## Plasma proteome after recovery from MIS-C compared with the acute stage

Plasma from children who had fully recovered from multisystem inflammatory syndrome in children (MIS-C), a median of about five weeks after diagnosis, is compared with plasma taken at the acute stage. MIS-C is a hyperinflammatory illness that follows SARS-CoV-2 infection and is treated with immunomodulators such as intravenous immunoglobulin. The recovered children are a subset of the acute cohort, so not every child contributes to both groups.

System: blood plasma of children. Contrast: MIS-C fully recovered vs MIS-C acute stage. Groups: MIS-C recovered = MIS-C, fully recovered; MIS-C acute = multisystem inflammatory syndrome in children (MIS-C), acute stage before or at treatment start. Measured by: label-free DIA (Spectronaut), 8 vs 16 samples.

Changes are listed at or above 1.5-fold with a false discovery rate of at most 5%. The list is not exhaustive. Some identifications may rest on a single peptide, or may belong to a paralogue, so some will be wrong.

Of 336 proteins tested, 54 were higher and 31 lower in “MIS-C recovered” than in “MIS-C acute”.

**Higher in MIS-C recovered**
- FN1, Fibronectin: 4.7-fold, 8/8 agree
- SERPINA5, Plasma serine protease inhibitor: 4.6-fold, 7/8 agree
- RBP4, Retinol-binding protein 4: 3.7-fold, 8/8 agree
- IGFALS, Insulin-like growth factor-binding protein complex acid labile subunit: 3.7-fold, 8/8 agree
- TTR, Transthyretin: 3.6-fold, 7/8 agree
- ZYX, Zyxin: 3.5-fold, 4/4 agree
- ITIH2, Inter-alpha-trypsin inhibitor heavy chain H2: 3.4-fold, 8/8 agree
- PGLYRP2, N-acetylmuramoyl-L-alanine amidase: 3.3-fold, 8/8 agree
- SERPINA4, Kallistatin: 3.2-fold, 8/8 agree
- AFM, Afamin: 3.2-fold, 8/8 agree
- APOA1, Apolipoprotein A-I: 3.1-fold, 8/8 agree
- APOC1, Apolipoprotein C-I: 2.9-fold, 8/8 agree
- APOM, Apolipoprotein M: 2.9-fold, 8/8 agree
- GPLD1, Phosphatidylinositol-glycan-specific phospholipase D: 2.9-fold, 8/8 agree
- SELENOP, Selenoprotein P: 2.9-fold, 8/8 agree
- ITIH1, Inter-alpha-trypsin inhibitor heavy chain H1: 2.8-fold, 8/8 agree
- TNXB, Tenascin-X: 2.8-fold, 5/5 agree
- TLN1, Talin-1: 2.7-fold, 4/5 agree
- MYH9, Myosin-9: 2.6-fold, 4/4 agree
- AHSG, Alpha-2-HS-glycoprotein: 2.5-fold, 8/8 agree
- PI16, Peptidase inhibitor 16: 2.5-fold, 8/8 agree
- ECM1, Extracellular matrix protein 1: 2.4-fold, 8/8 agree
- APOC3, Apolipoprotein C-III: 2.4-fold, 8/8 agree
- KLKB1, Plasma kallikrein: 2.4-fold, 8/8 agree
- APOA4, Apolipoprotein A-IV: 2.3-fold, 8/8 agree
- HGFAC, Hepatocyte growth factor activator serine protease: 2.3-fold, 8/8 agree
- GAPDH, Glyceraldehyde-3-phosphate dehydrogenase: 2.2-fold, 4/4 agree
- BCHE, Cholinesterase: 2.2-fold, 8/8 agree
- LCAT, Phosphatidylcholine-sterol acyltransferase: 2.2-fold, 8/8 agree
- PON1, Serum paraoxonase/arylesterase 1: 2.1-fold, 8/8 agree
- GSN, Gelsolin: 2.1-fold, 8/8 agree
- LTF, Lactotransferrin: 2.1-fold, 7/7 agree
- F13B, Coagulation factor XIII B chain: 2-fold, 8/8 agree
- LUM, Lumican: 2-fold, 8/8 agree
- APOA2, Apolipoprotein A-II: 2-fold, 8/8 agree
- F13A1, Coagulation factor XIII A chain: 2-fold, 8/8 agree
- CNDP1, Beta-Ala-His dipeptidase: 2-fold, 8/8 agree
- PROZ, Vitamin K-dependent protein Z: 1.8-fold, 8/8 agree
- TF, Serotransferrin: 1.8-fold, 8/8 agree
- TMSB4X, Thymosin beta-4: 1.7-fold, 4/4 agree
- TMEM198, Transmembrane protein 198: 1.7-fold, 8/8 agree
- MASP1, Mannan-binding lectin serine protease 1: 1.7-fold, 8/8 agree
- APOH, Beta-2-glycoprotein 1: 1.7-fold, 8/8 agree
- HRG, Histidine-rich glycoprotein: 1.7-fold, 8/8 agree
- SERPIND1, Heparin cofactor 2: 1.6-fold, 8/8 agree
- F12, Coagulation factor XII: 1.6-fold, 6/8 agree
- ATRN, Attractin: 1.6-fold, 8/8 agree
- CLEC3B, Tetranectin: 1.6-fold, 8/8 agree
- PLG, Plasminogen: 1.6-fold, 8/8 agree
- MST1, Hepatocyte growth factor-like protein: 1.6-fold, 7/8 agree
- CDH5, Cadherin-5: 1.5-fold, 7/8 agree
- HBB, Hemoglobin subunit beta: 1.5-fold, 8/8 agree
- CPB2, Carboxypeptidase B2: 1.5-fold, 7/8 agree
- PROC, Vitamin K-dependent protein C: 1.5-fold, 8/8 agree

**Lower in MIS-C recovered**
- SAA1, Serum amyloid A-1 protein: 140-fold, 5/5 agree
- CRP, C-reactive protein: 140-fold, 5/5 agree
- LBP, Lipopolysaccharide-binding protein: 11-fold, 8/8 agree
- S100A8, Protein S100-A8: 8.6-fold, 2/2 agree
- S100A9, Protein S100-A9: 7.3-fold, 3/3 agree
- HP, Haptoglobin: 4.8-fold, 8/8 agree
- LRG1, Leucine-rich alpha-2-glycoprotein: 4.5-fold, 8/8 agree
- ORM1, Alpha-1-acid glycoprotein 1: 4.3-fold, 8/8 agree
- B2M, Beta-2-microglobulin: 4.1-fold, 8/8 agree
- SERPINA3, Alpha-1-antichymotrypsin: 3.6-fold, 8/8 agree
- FGL1, Fibrinogen-like protein 1: 3.5-fold, 2/2 agree
- FCGBP, IgGFc-binding protein: 2.8-fold, 8/8 agree
- ITIH3, Inter-alpha-trypsin inhibitor heavy chain H3: 2.5-fold, 8/8 agree
- ORM2, Alpha-1-acid glycoprotein 2: 2.4-fold, 8/8 agree
- FCGR3A, Low affinity immunoglobulin gamma Fc region receptor III-A: 2.4-fold, 8/8 agree
- LCP1, Plastin-2: 2.3-fold, 8/8 agree
- DEFA1/DEFA3, Neutrophil defensin 1: 2.3-fold, 6/6 agree
- VCAM1, Vascular cell adhesion protein 1: 2.2-fold, 4/4 agree
- F11, Coagulation factor XI: 2.1-fold, 8/8 agree
- SERPINA1, Alpha-1-antitrypsin: 2-fold, 8/8 agree
- CD14, Monocyte differentiation antigen CD14: 2-fold, 8/8 agree
- C9, Complement component C9: 2-fold, 8/8 agree
- CD44, CD44 antigen: 1.8-fold, 8/8 agree
- SERPINA10, Protein Z-dependent protease inhibitor: 1.8-fold, 8/8 agree
- LYZ, Lysozyme C: 1.8-fold, 8/8 agree
- TNC, Tenascin: 1.7-fold, 5/6 agree
- FGA, Fibrinogen alpha chain: 1.7-fold, 7/8 agree
- FGB, Fibrinogen beta chain: 1.6-fold, 7/8 agree
- FGG, Fibrinogen gamma chain: 1.6-fold, 7/8 agree
- APCS, Serum amyloid P-component: 1.6-fold, 8/8 agree
- SELL, L-selectin: 1.5-fold, 7/8 agree

Serum amyloid A and C-reactive protein fall by more than a hundredfold with recovery. Other acute-phase and neutrophil proteins such as LBP, S100A8/A9 and haptoglobin also decline. Liver-derived carriers and apolipoproteins rise, along with fibronectin and the platelet cytoskeletal proteins talin-1, myosin-9 and zyxin; the latter may reflect recovery of platelet numbers or differing platelet material in the plasma, not a change in secretion.